# Aedes aegypti 5565246 – glutamate synthase (NADH)

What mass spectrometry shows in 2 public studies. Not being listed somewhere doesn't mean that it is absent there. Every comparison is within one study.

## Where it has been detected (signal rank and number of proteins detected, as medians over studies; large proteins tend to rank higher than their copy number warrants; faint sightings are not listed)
* testis (Aedes aegypti with Wolbachia pipientis) | no. 52 of 2400 (1 study)
* embryo (Aedes aegypti with Wolbachia pipientis) | no. 290 of 1000 (1 study)
* adult female | no. 300 of 450 (1 study)
* larva | no. 520 of 860 (1 study)

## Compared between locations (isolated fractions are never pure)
* early embryo vs testis [Aedes aegypti]: 3x lower (n=3)